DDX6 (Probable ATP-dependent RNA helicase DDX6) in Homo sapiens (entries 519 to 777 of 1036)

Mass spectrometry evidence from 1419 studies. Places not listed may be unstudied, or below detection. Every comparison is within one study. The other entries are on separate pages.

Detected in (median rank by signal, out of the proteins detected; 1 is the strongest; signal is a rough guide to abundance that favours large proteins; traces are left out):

- cerebellum  no. 940 of 3700 (5 studies, 550 to 1200)
- mature monocyte-derived dendritic cells  no. 950 of 3800 (1 study)
- AMO-1 cells  no. 1100 of 5300 (1 study)
- cardiac microtissue  no. 890 of 3300 (1 study)
- trophoblast stem cells  no. 1100 of 5200 (2 studies, 770 to 1500)
- retinal pigment epithelium  no. 1300 of 7100 (1 study)
- HK-2 cells (Homo sapiens with Severe acute respiratory syndrome coronavirus 2)  no. 1000 of 4300 (1 study)
- NCI-H2030 cells  no. 1200 of 5600 (2 studies, 630 to 1700)
- Expi293F cells  no. 910 of 3400 (1 study)
- Caki-1 cells  no. 820 of 2800 (2 studies, 660 to 980)
- SK-MEL-239 cells  no. 1100 of 4700 (1 study)
- hepatic stellate cells  no. 1200 of 6400 (1 study)
- umbilical vein endothelial cells  no. 1000 of 4100 (6 studies, 680 to 1800)
- H1944 cells  no. 810 of 2700 (1 study)
- LN-229 cells  no. 840 of 2900 (1 study)
- low-grade serous ovarian carcinoma cell lines  no. 1200 of 5500 (1 study)
- Tig120 fibroblasts  no. 930 of 3500 (1 study)
- HSMM-C3 cells  no. 1000 of 4100 (1 study)
- HCT-15 cells  no. 1200 of 5900 (2 studies, 480 to 1900)
- breast tumor  no. 960 of 3700 (8 studies, middle half 800 to 1200)
- CHLA-266 cells  no. 840 of 2700 (1 study)
- SK-N-SH cells  no. 920 of 3300 (1 study)
- CuFi-5 cells  no. 970 of 3700 (1 study)
- iPSC-derived macrophages  no. 1100 of 4500 (4 studies, 740 to 2400)
- 786-O cells  no. 700 of 1900 (2 studies, 610 to 790)
- dermal lymphatic endothelial cells  no. 1100 of 4600 (1 study)
- RD cells (Homo sapiens with Enterovirus A71)  no. 820 of 2600 (1 study)
- KMS-34 cells  no. 1100 of 4700 (1 study)
- RERF-LC-KJ cells  no. 930 of 3300 (1 study)
- adipose tissue mast cells  no. 880 of 3000 (1 study)
- MCF10A cells  no. 950 of 3400 (11 studies, middle half 770 to 1300)
- stem cell-derived cardiomyocyte aggregates  no. 1000 of 4000 (1 study)
- bone marrow  no. 1000 of 3800 (2 studies, 780 to 1200)
- adrenal gland  no. 1300 of 6300 (3 studies, 1100 to 1700)
- podocytes  no. 850 of 2700 (2 studies, 610 to 1100)
- tonsil  no. 990 of 3600 (2 studies, 660 to 1300)
- LNCaP-abl cells  no. 710 of 1900 (1 study)
- craniopharyngioma  no. 990 of 3600 (1 study)
- granulosa cells  no. 1000 of 4000 (4 studies, 810 to 1300)
- colorectal tumor  no. 1100 of 4000 (5 studies, 600 to 1700)
- SCC61 cells  no. 960 of 3300 (1 study)
- SK-MEL-28 cells  no. 1400 of 7000 (2 studies)
- iris  no. 890 of 2800 (1 study)
- mature monocyte-derived dendritic cells (Homo sapiens with human herpesvirus 2)  no. 1000 of 3800 (1 study)
- Patu-T cells  no. 890 of 2800 (1 study)
- premotor cortex  no. 1000 of 3700 (1 study)
- WM-266-4 cells  no. 840 of 2500 (1 study)
- PC-3 and PC-3M cells  no. 870 of 2600 (1 study)
- oral squamous cell carcinoma  no. 1100 of 4600 (1 study)
- menstrual blood-derived mesenchymal stem cells  no. 610 of 1300 (1 study)
- MO3.13 cells  no. 730 of 1800 (4 studies, 540 to 1400)
- iPSC-derived cardioids  no. 1200 of 4600 (1 study)
- brainstem organoids  no. 940 of 3000 (1 study)
- glomerulus  no. 930 of 2900 (2 studies, 770 to 1100)
- carotid atherosclerotic plaque  no. 1100 of 4400 (1 study)
- SiHa cells  no. 650 of 1400 (1 study)
- melanoma  no. 1500 of 7300 (3 studies, 730 to 2100)
- bone marrow reticulocytes  no. 720 of 1700 (1 study)
- LPS141 cells  no. 1400 of 6600 (1 study)
- adipose-derived stem cells  no. 960 of 3100 (1 study)
- esophageal epithelium  no. 860 of 2500 (1 study)
- cultured adipocytes  no. 1300 of 6000 (1 study)
- bone marrow mesenchymal progenitor cells  no. 1000 of 3500 (1 study)
- skin mast cells  no. 930 of 2900 (1 study)
- iPSC-derived skeletal muscle cells  no. 590 of 1200 (1 study)
- SNU-387 cells  no. 1400 of 6300 (2 studies, 1200 to 1600)
- colon organoids  no. 1000 of 3300 (3 studies, 960 to 1200)
- aortic valve  no. 1100 of 3800 (1 study)
- NCI-H292 cells  no. 780 of 2000 (1 study)
- H1792 cells  no. 940 of 2900 (1 study)
- SK-HEP-1 cells  no. 1100 of 3600 (1 study)
- BPH1 cells  no. 700 of 1600 (1 study)
- Huh-7 Lunet cells  no. 910 of 2700 (1 study)
- NCI-H838 cells  no. 990 of 3100 (1 study)
- myoblasts (Homo sapiens with Zika virus)  no. 1000 of 3300 (1 study)
- epithelial cells  no. 940 of 2900 (1 study)
- pelvis  no. 1300 of 5400 (1 study)
- brain endothelial cells  no. 1600 of 8500 (1 study)
- dermal fibroblasts  no. 1300 of 5300 (10 studies, middle half 790 to 1600)
- blood neutrophils  no. 1100 of 4000 (7 studies, 560 to 2000)
- striatum  no. 510 of 840 (1 study)
- skin organoid epidermis  no. 1500 of 7100 (1 study)
- stratum corneum  no. 1100 of 3500 (1 study)
- HK-2 cells  no. 1200 of 4600 (2 studies, 1000 to 1400)
- pheochromocytoma cells  no. 1100 of 3600 (1 study)
- olfactory neuroepithelial cells  no. 970 of 2900 (1 study)
- endometrium  no. 1100 of 4000 (1 study)
- cardiac organoids  no. 1300 of 5200 (2 studies, 1300 to 1400)
- colon mucosa  no. 1100 of 3700 (4 studies, 900 to 1400)
- pericytes (Homo sapiens with Human immunodeficiency virus 1 with Severe acute respiratory syndrome coronavirus 2)  no. 1500 of 6500 (1 study)
- epidermis  no. 860 of 2300 (3 studies, 710 to 980)
- pancreatic islets  no. 1200 of 4700 (3 studies, 530 to 1300)
- HFFF2 cells  no. 1500 of 6700 (1 study)
- CHME3 cells  no. 1100 of 3800 (1 study)
- white matter  no. 1300 of 5200 (2 studies, 1000 to 1600)
- cardiac endothelial cells  no. 1700 of 8400 (1 study)
- liver metastasis  no. 1500 of 7000 (1 study)
- heart left ventricle  no. 1400 of 5500 (3 studies, 1100 to 1700)
- medial ganglionic eminence  no. 500 of 760 (1 study)
- CFPAC-1 cells  no. 860 of 2200 (2 studies, 680 to 1000)
- jejunal enteroids  no. 1500 of 6700 (1 study)
- Mast97 cells  no. 1700 of 8700 (1 study)
- OSU-CLL cells  no. 540 of 840 (1 study)
- MAST109 cells  no. 1700 of 8700 (1 study)
- prostate tumor orthograft (Homo sapiens with Mus musculus)  no. 1000 of 3000 (1 study)
- HBLAK cells  no. 910 of 2400 (1 study)
- esophagus  no. 1100 of 3400 (5 studies, 660 to 1300)
- Hs68 cells  no. 630 of 1200 (1 study)
- mesangial cells  no. 1500 of 6800 (1 study)
- adipocytes  no. 1100 of 3700 (2 studies, 710 to 1600)
- spleen  no. 1100 of 3200 (1 study)
- colorectal adenoma  no. 1400 of 5200 (2 studies, 1300 to 1400)
- SeAx cells  no. 1100 of 3500 (1 study)
- glomeruli  no. 1200 of 4000 (2 studies)
- ileum  no. 1100 of 3500 (1 study)
- thyroid gland  no. 1200 of 4100 (2 studies, 990 to 1400)
- ReN-derived astrocytes  no. 920 of 2300 (1 study)
- LM2 cells  no. 1600 of 7400 (1 study)
- bone marrow plasma cells  no. 1300 of 4900 (2 studies, 830 to 1900)
- DAOY cells  no. 1500 of 5900 (2 studies, 820 to 2100)
- paraganglioma  no. 1100 of 3500 (1 study)
- pancreatic ductal adenocarcinoma xenograft (Homo sapiens with Mus musculus)  no. 1000 of 2800 (1 study)
- SQ20B cells  no. 1100 of 3200 (1 study)
- ovarian carcinoma  no. 1300 of 4400 (1 study)
- lung endothelial cells  no. 1800 of 8500 (1 study)
- pericytes (Homo sapiens with Severe acute respiratory syndrome coronavirus 2)  no. 1600 of 6500 (1 study)
- skeletal muscle organoids  no. 590 of 920 (1 study)
- EBC-1 cells  no. 1400 of 5000 (2 studies, 1300 to 1500)
- aortic smooth muscle cells  no. 1400 of 5300 (1 study)
- Capan-2 cells  no. 970 of 2400 (3 studies, 650 to 990)
- cerebellar cortex  no. 760 of 1500 (1 study)
- RH36 cells  no. 1300 of 4300 (1 study)
- skin  no. 1100 of 2900 (11 studies, middle half 770 to 1300)
- kidney endothelial cells  no. 1800 of 8500 (1 study)
- endothelial colony forming cells  no. 1800 of 8300 (1 study)
- synovial membrane  no. 1700 of 7000 (1 study)
- LN-18 cells  no. 940 of 2300 (1 study)
- intermediate monocytes  no. 1300 of 4100 (1 study)
- gingival epithelial cells  no. 670 of 1100 (1 study)
- BeWo b30 cells  no. 1300 of 4000 (1 study)
- pancreas  no. 1300 of 4500 (5 studies, 1000 to 1900)
- pancreatic tumor  no. 1400 of 5100 (4 studies, 950 to 1500)
- PANC-1 and stellate cell co-culture  no. 940 of 2200 (1 study)
- platelets  no. 1200 of 3300 (6 studies, 690 to 1600)
- stem cell-derived islets  no. 1400 of 4700 (1 study)
- PEO1 cells  no. 1600 of 6300 (1 study)
- myospheres  no. 1000 of 2500 (1 study)
- MDA-MB-415 cells  no. 1300 of 4000 (1 study)
- macrophages  no. 1200 of 3600 (2 studies, 1100 to 1400)
- type 1 skeletal muscle fibers  no. 890 of 1900 (1 study)
- epidermal keratinocytes  no. 1100 of 2900 (3 studies, 630 to 1700)
- prefrontal cortex  no. 1900 of 8500 (1 study)
- lung  no. 1200 of 3400 (9 studies, middle half 1000 to 1500)
- monocyte-derived macrophages  no. 1500 of 5700 (7 studies, 970 to 2600)
- high-grade glioma  no. 1200 of 3500 (2 studies, 990 to 1400)
- BEAS-2B cells  no. 1000 of 2500 (3 studies, 570 to 1100)
- QH cells  no. 1200 of 3500 (1 study)
- aortic endothelial cells  no. 1600 of 6100 (2 studies, 1500 to 1800)
- HaCaT cells (Homo sapiens with Human alphaherpesvirus 1)  no. 1600 of 5800 (1 study)
- monocyte-derived dendritic cells  no. 960 of 2100 (1 study)
- monocytes  no. 1100 of 3000 (3 studies, 700 to 1400)
- urinary bladder  no. 1400 of 4600 (1 study)
- liver endothelial cells  no. 1900 of 8400 (1 study)
- right atrium  no. 1500 of 5200 (2 studies, 1400 to 1700)
- dermis  no. 1100 of 2500 (2 studies, 1000 to 1100)
- metastatic pancreatic ductal adenocarcinoma tumor  no. 1800 of 7000 (1 study)
- transplanted colon organoids  no. 1400 of 4700 (1 study)
- blood outgrowth endothelial cells  no. 1900 of 8300 (1 study)
- substantia nigra  no. 1500 of 5000 (2 studies, 950 to 2100)
- KCNR cells  no. 2000 of 8700 (1 study)
- glioblastoma stem cells  no. 1200 of 2900 (2 studies, 1100 to 1200)
- liver  no. 1500 of 4700 (19 studies, middle half 1300 to 1800)
- trigeminal ganglion  no. 1000 of 2300 (1 study)
- choroid plexus organoids  no. 1700 of 6300 (1 study)
- OMM2.3 cells  no. 1200 of 3300 (1 study)
- urothelial cells (Homo sapiens with BK polyomavirus)  no. 1900 of 7500 (1 study)
- skin-derived mast cells  no. 1400 of 4100 (1 study)
- gingival crevicular fluid (Homo sapiens with microbial community)  no. 1100 of 2500 (1 study)
- entorhinal cortex  no. 1500 of 4800 (1 study)
- NCI-H23 cells  no. 1600 of 5400 (2 studies, 770 to 2500)
- gingiva  no. 840 of 1400 (1 study)
- hCMEC/D3 cells  no. 1600 of 5500 (2 studies, 1400 to 1900)
- astrocytes (Homo sapiens with Human immunodeficiency virus 1 with Severe acute respiratory syndrome coronavirus 2)  no. 1700 of 5600 (1 study)
- liver spheroids  no. 1700 of 5900 (1 study)
- left atrium  no. 1600 of 5300 (1 study)
- Huh7 cells (Homo sapiens with Zika virus)  no. 950 of 1800 (1 study)
- urothelial cells  no. 1900 of 7500 (1 study)
- cytotrophoblast progenitor cells  no. 1200 of 2900 (1 study)
- HFF cells infected with parasites (Toxoplasma gondii with Homo sapiens)  no. 1400 of 4000 (1 study)
- thoracic aorta  no. 1900 of 6800 (1 study)
- skeletal muscle myotubes  no. 1300 of 3400 (2 studies, 1200 to 1400)
- right atrial appendage  no. 1400 of 3900 (1 study)
- OV231 cells  no. 1900 of 7200 (1 study)
- jejunal mucosa  no. 1800 of 6400 (1 study)
- astrocytes (Homo sapiens with Severe acute respiratory syndrome coronavirus 2)  no. 1700 of 5600 (1 study)
- hippocampus  no. 1500 of 4200 (3 studies, 1500 to 1900)
- colon  no. 1500 of 4300 (8 studies, middle half 1200 to 1800)
- blood platelets  no. 1200 of 2600 (4 studies, 770 to 1500)
- iPSC-derived neural stem cells (Homo sapiens with Zika virus)  no. 890 of 1500 (1 study)
- pancreatic β-like cell spheroids  no. 1100 of 2400 (1 study)
- olfactory bulb  no. 1300 of 3000 (2 studies, 980 to 1600)
- colon goblet cells  no. 1900 of 6800 (1 study)
- Huh7 cells (Homo sapiens with Dengue virus)  no. 990 of 1800 (1 study)
- kidney  no. 1400 of 3600 (6 studies, 960 to 1900)
- embryo  no. 820 of 1200 (1 study)
- WI-38 cells  no. 1200 of 2500 (1 study)
- neutrophils  no. 1300 of 2900 (5 studies, 480 to 1400)
- kidney tubulointerstitium  no. 2000 of 6800 (1 study)
- primary hepatocytes  no. 1800 of 5400 (2 studies, 1700 to 1800)
- amniotic fluid cells  no. 1200 of 2700 (1 study)
- dorsolateral prefrontal cortex  no. 1300 of 2800 (1 study)
- maternal-fetal contact region  no. 830 of 1200 (1 study)
- SCC-25 cells  no. 1400 of 3300 (1 study)
- skeletal muscle  no. 1300 of 3100 (8 studies, middle half 1100 to 1600)
- placental villi  no. 1400 of 3200 (1 study)
- valve interstitial cells  no. 2100 of 7600 (1 study)
- differentiated SH-SY5Y cells  no. 880 of 1300 (1 study)
- SU-DIPGXIII cells  no. 1200 of 2600 (1 study)
- cartilage chondrocytes  no. 1300 of 3100 (1 study)
- BT12 cells  no. 1200 of 2400 (1 study)
- frontal cortex  no. 1500 of 3900 (4 studies, 1000 to 2500)
- type 2 skeletal muscle fibers  no. 1100 of 1900 (1 study)
- 1411H cells  no. 1100 of 2100 (1 study)
- bile duct  no. 1700 of 4600 (1 study)
- hepatocyte-like cells  no. 1400 of 3300 (1 study)
- left ventricle  no. 1700 of 5000 (5 studies, 1100 to 2400)
- brown adipocytes  no. 1400 of 3100 (1 study)
- vertebra  no. 1900 of 5700 (1 study)
- placental villi (Homo sapiens with Zika virus)  no. 1400 of 3200 (1 study)
- pancreatic tumor stroma  no. 1100 of 1900 (1 study)
- heart  no. 1600 of 4200 (3 studies, 960 to 1700)
- myotubes  no. 1300 of 2500 (3 studies, 590 to 1300)
- triple-negative breast cancer cells  no. 1200 of 2300 (1 study)
- alveolar type 2 epithelial cells  no. 1300 of 2600 (1 study)
- breast cell lines  no. 1200 of 2300 (1 study)
- VL-17A cells  no. 2000 of 6100 (1 study)
- ascending colon  no. 1200 of 2300 (1 study)
- umbilical cord blood  no. 1200 of 2200 (1 study)
- foreskin fibroblasts  no. 1400 of 3000 (3 studies, 880 to 1500)
- pancreatic stroma  no. 1900 of 5300 (1 study)
- iPSC-derived neural stem cells (Homo sapiens with Dengue virus)  no. 1000 of 1500 (1 study)
- MD55A3 cells  no. 2300 of 7700 (1 study)
- amnion  no. 1200 of 2100 (1 study)
- chorionic villi  no. 1000 of 1500 (1 study)
- ACH-3P cells  no. 1300 of 2600 (1 study)
- lymph node  no. 1200 of 2000 (1 study)
- Huh7 cells (Homo sapiens with Poliovirus)  no. 1100 of 1800 (1 study)
- LNCaP AI cells  no. 2100 of 6700 (1 study)
- AML blasts  no. 2000 of 5800 (2 studies, 950 to 3000)
- honeycomb cyst airway  no. 1600 of 3500 (1 study)
- coronary artery smooth muscle cells  no. 1600 of 3600 (2 studies, 1500 to 1600)
- kidney cortex  no. 1800 of 4600 (2 studies, 1500 to 2100)
- pancreatic ductal adenocarcinoma cells  no. 1000 of 1400 (1 study)
- tumor interstitial fluid  no. 1300 of 2200 (1 study)
- C3A cells  no. 1600 of 3400 (1 study)
- muscle-tendon tissue  no. 1500 of 3000 (1 study)
- subcutaneous adipose tissue  no. 1700 of 3900 (3 studies, 1500 to 2600)
- renal proximal tubular epithelial cells  no. 2300 of 7500 (1 study)
- exocrine pancreas parenchyma  no. 1300 of 2500 (1 study)